LOC100383470 – Monocopper oxidase-like protein SKU5 in Zea mays

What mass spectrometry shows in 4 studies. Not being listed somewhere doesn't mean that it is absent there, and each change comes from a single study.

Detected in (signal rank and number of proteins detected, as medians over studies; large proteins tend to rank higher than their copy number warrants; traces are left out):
  leaf | no. 780 of 1500 (1 study)

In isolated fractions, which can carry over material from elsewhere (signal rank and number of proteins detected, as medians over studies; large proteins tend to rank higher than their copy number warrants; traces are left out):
  root apoplast, apoplastic fluid | no. 200 of 1200 (1 study)

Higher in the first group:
  drought (10 days) vs well-watered, in inbred B73 [RuBisCO-depleted leaf extracts of maize inbred B73]: 1.8-fold (n=3)

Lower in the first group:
  PEG osmotic stress vs control in tolerant line [leaves of popcorn maize seedlings of the osmotic-tolerant inbred line 1824-2]: 3.4-fold (n=3)
  PEG osmotic stress vs control in sensitive line [leaves of popcorn maize seedlings of the osmotic-sensitive inbred line 1877-3]: 3.7-fold (n=3)
  Herbaspirillum seropedicae HRC54 inoculation vs uninoculated [roots of maize seedlings (var. Dekalb 7815) grown in CaCl2 solution]: 1.6-fold (n=3)